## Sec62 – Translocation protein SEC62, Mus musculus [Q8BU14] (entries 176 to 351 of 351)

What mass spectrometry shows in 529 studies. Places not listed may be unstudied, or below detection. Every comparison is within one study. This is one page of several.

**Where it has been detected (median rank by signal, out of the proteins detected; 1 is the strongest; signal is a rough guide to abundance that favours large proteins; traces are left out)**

spinal cord neural stem cells  no. 2300 of 5400 (1 study)
lens  no. 1800 of 3200 (1 study)
preCFU-E bone marrow progenitors  no. 2100 of 4400 (1 study)
left atrium  no. 2300 of 5300 (2 studies, 1900 to 2700)
paw skin  no. 2600 of 6900 (2 studies)
spleen B cells  no. 2500 of 5900 (2 studies, 2300 to 2600)
bone marrow neutrophils  no. 2000 of 3800 (2 studies, 1900 to 2100)
forebrain excitatory neurons  no. 2200 of 4700 (1 study)
intestinal organoids  no. 2400 of 5300 (2 studies, 1600 to 3100)
quadriceps muscle  no. 2100 of 4200 (2 studies, 1800 to 2400)
head  no. 2500 of 5800 (1 study)
pancreatic cancer organoids  no. 2300 of 5100 (1 study)
hippocampal neurons  no. 2800 of 7300 (2 studies, 2100 to 3500)
tibialis anterior muscle  no. 1700 of 2800 (1 study)
primary myoblasts  no. 2300 of 5000 (2 studies, 1100 to 3500)
hippocampus  no. 2500 of 5800 (17 studies, middle half 2000 to 3600)
synovial fluid cells  no. 1900 of 3100 (1 study)
Hoxb8 progenitor cells  no. 2300 of 4800 (1 study)
cardiomyocytes  no. 2500 of 5800 (2 studies, 2100 to 3000)
glomerulus  no. 2400 of 5100 (4 studies, 820 to 3900)
embryonic cerebral cortex  no. 2600 of 6200 (2 studies, 2300 to 2900)
cortical GFP-negative cells  no. 2100 of 3900 (2 studies, 1800 to 2400)
pluripotent stem cells  no. 2800 of 7000 (1 study)
sciatic nerve  no. 2900 of 7000 (3 studies, 2000 to 3400)
alveolar macrophages  no. 2200 of 4000 (1 study)
T-cell blasts  no. 2200 of 4100 (1 study)
inhibitory forebrain neurons  no. 2200 of 3800 (1 study)
alveolar type 2 cells  no. 2200 of 3700 (1 study)
pericytes  no. 2500 of 5000 (1 study)
preMegE bone marrow progenitors  no. 2300 of 4200 (1 study)
E0771 cells  no. 2800 of 6000 (1 study)
CGR8 cells  no. 2800 of 6000 (1 study)
LLC cells  no. 2700 of 5500 (1 study)
blood basophils  no. 2200 of 3700 (1 study)
aorta  no. 2500 of 4600 (2 studies, 1900 to 3000)
IMG microglial cells  no. 3200 of 7700 (2 studies, 3100 to 3300)
induced regulatory T cells  no. 2200 of 3800 (1 study)
proximal colon  no. 2800 of 5900 (1 study)
Th17 cells  no. 2900 of 6000 (1 study)
3T3-L1 adipocytes  no. 2000 of 3000 (1 study)
ileum  no. 2900 of 6100 (1 study)
brain  no. 2900 of 6100 (21 studies, middle half 2400 to 3300)
AML cells  no. 2800 of 5600 (1 study)
right ventricle  no. 2600 of 4900 (2 studies, 2500 to 2700)
calvaria  no. 2500 of 4600 (1 study)
cytotoxic T cells  no. 3100 of 6600 (5 studies, 1900 to 3700)
activated CD4+ T cells  no. 2600 of 4600 (2 studies, 2400 to 2800)
prefrontal cortex  no. 3000 of 6200 (3 studies, 2000 to 3600)
heart  no. 2600 of 4800 (12 studies, middle half 2300 to 3000)
Hoxb8-derived neutrophils  no. 2400 of 3900 (1 study)
gastrocnemius muscle  no. 2700 of 4700 (2 studies, 2500 to 2800)
kidney medullary cells  no. 2500 of 4200 (1 study)
bone marrow pro/pre-B cells  no. 2500 of 4200 (1 study)
cortico-hippocampal neurons  no. 2500 of 4000 (1 study)
neural retina  no. 3100 of 6200 (2 studies, 1400 to 4800)
cortical cultures (Mus musculus with Human alphaherpesvirus 1)  no. 2500 of 4100 (1 study)
back skin  no. 2400 of 3600 (1 study)
lung tumor  no. 2800 of 5000 (2 studies, 2400 to 3300)
cecum  no. 2600 of 4200 (1 study)
B16 cells  no. 3000 of 5600 (1 study)
cerebral cortex  no. 3300 of 6600 (9 studies, middle half 2800 to 3600)
MIN6 cells  no. 3200 of 5600 (2 studies, 2000 to 4300)
distal colon  no. 3300 of 6000 (1 study)
cortical cultures  no. 2800 of 4200 (1 study)
left ventricle  no. 3000 of 4900 (3 studies, 2600 to 3800)
activated B cells  no. 3800 of 7800 (2 studies, 3200 to 4400)
Ba/F3 cells  no. 3300 of 5700 (1 study)
gastruloids  no. 3100 of 5000 (1 study)
glomeruli  no. 4300 of 9700 (1 study)
neocortex  no. 3200 of 5100 (1 study)
femur  no. 3500 of 6200 (1 study)
soleus muscle  no. 3200 of 5100 (2 studies, 2800 to 3600)
forearm bone  no. 3600 of 6400 (1 study)
BV-2 cells  no. 3500 of 6200 (3 studies, 1300 to 4100)
spinal cord stem cell cultures  no. 3200 of 4900 (1 study)
hypothalamus  no. 3700 of 6600 (2 studies, 3400 to 4100)
immortalized macrophages  no. 3300 of 4900 (1 study)
lung adenocarcinoma cells  no. 3500 of 5500 (1 study)
spermatocytes  no. 3900 of 7000 (1 study)
pelvis  no. 3700 of 6100 (1 study)
ML-1 cells  no. 4200 of 7000 (1 study)
astrocytes  no. 4000 of 6100 (1 study)

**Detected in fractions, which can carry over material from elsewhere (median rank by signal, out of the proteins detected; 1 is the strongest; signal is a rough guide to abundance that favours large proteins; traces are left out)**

B16-F10 cells, protein aggregates  no. 61 of 1400 (1 study)
GT1-7 cells, light organelle pellet  no. 280 of 3500 (1 study)
GT1-7 cells, mitochondria  no. 340 of 3400 (1 study)
lung, extracellular vesicles  no. 370 of 2600 (1 study)
brain microvessels, microvascular fragments  no. 990 of 9100 (1 study)
neocortex, polysomes  no. 460 of 2000 (1 study)
bone marrow-derived dendritic cells, phagosomes  no. 510 of 2300 (1 study)
adipocytes, extracellular vesicles  no. 460 of 1800 (1 study)
bone marrow, membranes  no. 1100 of 8500 (1 study)
C2C12 cells, nucleus  no. 1000 of 5800 (1 study)
small intestinal epithelial cells, membranes  no. 1100 of 6400 (1 study)
embryonic fibroblasts, membranes  no. 880 of 3700 (1 study)
E0771 LM2 cells, plasma membrane  no. 930 of 3300 (1 study)
C2C12 cells, cytoplasm  no. 1400 of 6900 (1 study)
cerebral cortex, synaptosomes  no. 1300 of 4800 (1 study)
mesothelial cells, membranes  no. 1400 of 6000 (1 study)
embryonic stem cells, nucleus  no. 1500 of 6700 (1 study)

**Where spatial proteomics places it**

endoplasmic reticulum  cortical neurons, primary neurons, kidney, liver
endoplasmic reticulum and golgi apparatus  E14TG2a cells

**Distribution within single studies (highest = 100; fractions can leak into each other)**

liver 100, kidney 67, brain 34
late 1-cell embryo 100, late 2-cell embryo 98, 4-cell embryo 88, MII oocytes 88, down to morula 34
microglia 100, cultured microglia 78, BV-2 cells 21
fractions of neural stem cells: nucleus 100, whole 67, cytosol 23
fractions of 4T1 cells: blebbisomes 100, 2800 g pellet 84, motile vesicles 46, large extracellular vesicles 29, down to small extracellular vesicles 6

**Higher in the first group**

B cells purified from lymph nodes of adult C57BL/6 mice | anti-CD40 + IL-4 (40 h) vs naive | 1.5x (n=3)
EpCAM+ colonic epithelial cells sorted from distal colon of C57BL/6 mice | wild-type C. rodentium-attached cells (6 dpi) vs uninfected | 1.5x (n=3)
EpCAM+ colonic epithelial cells sorted from distal colon of C57BL/6 mice | CRM12 C. rodentium-attached cells (6 dpi) vs uninfected | 1.5x (n=3)
primary cortico-hippocampal neurons from Atg16l1flox:CAG-CreTmx mice cultured in vitro | Atg16l1 knockout (tamoxifen) vs wild type (ethanol) | 4.1x (n=3)
mouse embryonic fibroblasts and early iPSC colonies during reprogramming with Yamanaka factors | CYLD-deficient vs wild-type, day 3 of reprogramming | 1.7x (n=3)
forepaws of mice | RDEB vs wild type, 3-4 weeks old | 2x (n=3)
heart tissue of mice | Barth syndrome model vs wild type, both given solvent | quantified only in Barth model (n=3)
hearts of mice | AAV wild-type Rbm20 vs PBS, in wild-type mice | 1.4x (n=4)
NP-40 soluble fraction of left ventricles of 14-17 week old mice | Rbm20 R636Q knock-in vs wild type | 1.3x (n=6)
cultured mouse keratinocytes co-cultured with dermal fibroblasts | Foxn1 overexpression vs GFP control, both in hypoxia | 1.6x
mitochondria isolated from liver of adult C3H/HeJ mice | DEN-induced tumor vs saline-treated liver | 1.7x (n=8)
mitochondria isolated from liver of adult C3H/HeJ mice | DEN-induced tumor vs nontumor tissue of DEN-treated mice | 1.7x (n=9)
livers of 5-week-old HyD-LIR flox/flox mice | hepatocyte-specific HyD-LIR-Venus expression (Alb-Cre) vs HyD-LIR flox/flox control without Cre | 4.3x
liver of Ldlr-deficient mice | high-fat diet vs regular chow diet, 6 months | 1.8x (n=6)
cytoplasmic fraction of livers from 3-month-old C57BL/6 mice | hepatocyte-specific Atg7 knockout vs control | 2.8x
cytoplasmic fraction of livers from 3-month-old C57BL/6 mice | hepatocyte Atg7 knockout with p62 S351A vs control | 2.7x
cytoplasmic fraction of livers from 3-month-old C57BL/6 mice | hepatocyte Atg7 knockout with p62 T352A vs control | 2.3x
cultured primary mouse mast cells | IL-4 and IL-33 vs untreated | 1.7x (n=4)
cultured primary mouse mast cells | IgE, IL-4 and IL-33 vs untreated | 1.8x (n=4)
mouse embryonic fibroblast (MEF) cells | osmotic stress (sucrose 450 mosm/L, 24 h) vs control medium, both mock transfected | 1.8x (n=5)
mouse embryonic fibroblast (MEF) cells | osmotic stress (sucrose 450 mosm/L, 24 h) vs control medium, both Bpgm knockdown | 1.8x (n=5)
islets of Langerhans from young adult mice | beta-cell Atg7 knockout vs littermate control | 2.8x (n=3)
sorted male germ cells from mouse testis | zygotene vs leptotene spermatocytes | 3.1x (n=3)
sorted male germ cells from mouse testis | early diplotene vs late pachytene spermatocytes | 1.8x (n=3)
subcutaneous white adipose tissue of adult male C57BL/6 mice | high-fat diet in low responders vs control diet | 1.7x (n=5)

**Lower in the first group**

mouse oocytes and preimplantation embryos | 8-cell embryo vs 4-cell embryo | 2.1x (n=3)
mouse embryonic fibroblasts and early iPSC colonies during reprogramming with Yamanaka factors | day 3 vs day 0 of reprogramming, wild-type | 2.1x (n=3)
mouse embryonic fibroblasts and early iPSC colonies during reprogramming with Yamanaka factors | day 3 vs day 0 of reprogramming, CYLD-deficient | 1.8x (n=3)
primary hepatocytes isolated from mouse liver, cultured | Lrrc58 siRNA A vs scramble siRNA | 1.4x (n=5)
primary hepatocytes isolated from mouse liver, cultured | Lrrc58 siRNA B vs scramble siRNA | 1.6x (n=5)
superior mesenteric artery of 14-week-old mice | smooth muscle-specific LRP1 knockout vs wild type | 1.5x (n=4)

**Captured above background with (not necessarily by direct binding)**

BiCAP GFP-trap pull-downs of FAM134B1-Venus fragment complexes from C2C12 myotubes | doxycycline-induced V2 complementation vs no doxycycline | 5.2x (n=4)
BiCAP GFP-trap pull-downs of FAM134B1-Venus fragment complexes from C2C12 myotubes | FAM134B1/FAM134B2 complex pull-down vs uninduced control | 5.6x (n=4)
anti-FLAG pull-downs from Eif4a2-knockout mouse embryonic stem cells | FLAG-Eif4a2 isoform 1 pull-down vs empty FLAG vector | 5x (n=3)
streptavidin pull-downs of mitochondrial proximity-labeled proteins from dissociated kidney cells of healthy C57BL/6 mice | photocatalyst CAT-S labeling vs no-catalyst control | 2.3x (n=3)

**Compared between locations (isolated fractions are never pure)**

extracellular vesicles from mouse 4T1 breast cancer cells | MoVes vs small EVs | 9.3x higher (n=3)
Mus musculus | brain capillary fraction vs whole brain lysate | 2.9x higher (n=4)
Mus musculus | GFP-positive interneurons vs GFP-negative cells, both sham | 1.6x lower (n=6)
Mus musculus | kidney vs brain | 1.9x higher (n=2)
Mus musculus | kidney vs brain | 1.6x higher (n=2)
Mus musculus nuclear extract | kidney vs liver, ZT4 | 2.2x lower (n=3)
Mus musculus nuclear extract | kidney vs liver, ZT7 | 2.8x lower (n=3)
heart tissue of mice | left atrium vs left ventricle | 1.7x higher (n=3)
Mus musculus | liver vs brain | 2.9x higher (n=2)
Mus musculus | liver vs brain | 1.7x higher (n=2)
Mus musculus membranes | lung vs liver | 2.1x higher (n=3)
Mus musculus nuclear extract | lung vs liver, ZT7 | 1.6x lower (n=3)
mouse neural stem cells | nucleus vs cytosol | 4x higher (n=4)
Mus musculus | sorted mast cells vs total peritoneal exudate cells | 2.2x higher (n=6)
Mus musculus T-cell blasts | TIS vs parental cell lysate | 1.8x lower (n=3)
Mus musculus T-cell blasts | exosomes vs parental cell lysate | 2.4x higher (n=3)

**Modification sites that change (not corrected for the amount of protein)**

S117 phosphorylation (Q8BU14): mouse 3T3-L1 adipocytes differentiated in culture | dexamethasone vs untreated, both insulin-stimulated | 3.8x lower (n=4)
S117 phosphorylation (Q8BU14): mouse 3T3-L1 adipocytes differentiated in culture | dexamethasone vs untreated, both unstimulated | 5.1x lower (n=4)
S307 phosphorylation (Q8BU14): mouse Ba/F3 pro-B cells expressing JAK2 | ruxolitinib and EPO vs EPO alone, wild-type JAK2 | 2.8x lower (n=4)
S313 phosphorylation (Q8BU14): mouse Ba/F3 pro-B cells expressing JAK2 | JAK2 V617F vs wild-type JAK2, both untreated | 2.9x lower (n=4)
S313 phosphorylation (Q8BU14): mouse Ba/F3 pro-B cells expressing JAK2 | EPO vs untreated, wild-type JAK2 | 1.9x lower (n=4)
S313 phosphorylation (Q8BU14): mouse Ba/F3 pro-B cells expressing JAK2 | ruxolitinib and EPO vs EPO alone, wild-type JAK2 | 3.5x lower (n=4)
S315 phosphorylation (Q8BU14): mouse Ba/F3 pro-B cells expressing JAK2 | ruxolitinib and EPO vs EPO alone, wild-type JAK2 | 5x higher (n=4)
S335 phosphorylation (Q8BU14): mouse NIH3T3 cell clones stably expressing human Erk1 | day 3 vs day 1 after plating, Erk1 R84H | 3.3x higher (n=3)
S335 phosphorylation (Q8BU14): mouse NIH3T3 cell clones stably expressing human Erk1 | BVD-523 vs no inhibitor, wild-type Erk1, day 3 | 5.4x higher (n=3)
S335 phosphorylation (Q8BU14): mouse NIH3T3 cell clones stably expressing human Erk1 | BVD-523 vs no inhibitor, Erk1 R84S, day 3 | 2.7x higher (n=3)
S356 phosphorylation (Q8BU14): mouse 3T3-L1 adipocytes differentiated in culture | dexamethasone vs untreated, both insulin-stimulated | 2x lower (n=4)
S357 phosphorylation (Q8BU14): mouse Ba/F3 pro-B cells expressing JAK2 | JAK2 V617F vs wild-type JAK2, both untreated | quantified only in V617F untreated (n=4)
T158 phosphorylation (Q8BU14): mouse 3T3-L1 adipocytes differentiated in culture | dexamethasone vs untreated, both insulin-stimulated | 1.9x lower (n=4)
T158 phosphorylation (Q8BU14): mouse 3T3-L1 adipocytes differentiated in culture | dexamethasone vs untreated, both unstimulated | 2.2x lower (n=4)
T158 phosphorylation (Q8BU14): quiescent primary lung fibroblasts from mice, grown to confluence in culture | 32 °C vs 37 °C, both in 350 mOsm/l medium | 1.6x lower (n=2)
T158 phosphorylation (Q8BU14): mouse NIH3T3 cell clones stably expressing human Erk1 | day 3 vs day 1 after plating, Erk1 R84H | 2.1x lower (n=3)
T158 phosphorylation (Q8BU14): mouse NIH3T3 cell clones stably expressing human Erk1 | day 3 vs day 1 after plating, Erk1 R84S | 1.8x lower (n=3)
T375 phosphorylation (Q8BU14): mouse 3T3-L1 adipocytes differentiated in culture | dexamethasone vs untreated, both unstimulated | 1.9x lower (n=4)
T375 phosphorylation (Q8BU14): quiescent primary lung fibroblasts from mice, grown to confluence in culture | 32 °C vs 37 °C, both in 350 mOsm/l medium | 1.5x lower (n=2)